Homeobox even-skipped homolog protein 1 (Evx1) in Mus musculus

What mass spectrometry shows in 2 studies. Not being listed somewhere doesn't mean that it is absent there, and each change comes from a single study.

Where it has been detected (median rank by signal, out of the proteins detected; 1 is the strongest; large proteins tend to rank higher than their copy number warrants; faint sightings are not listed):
• posterior presomitic mesoderm — no. 3500 of 7400 (1 study)

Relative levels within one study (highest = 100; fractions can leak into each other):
• posterior presomitic mesoderm 100, anterior presomitic mesoderm 17, somites 7

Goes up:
• postnatal day 5 vs day 2 [oocytes isolated from mouse ovaries]: quantified only in P5 (n=6)

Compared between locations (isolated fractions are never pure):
• posterior PSM vs anterior PSM [Mus musculus]: 7.6-fold higher (n=3)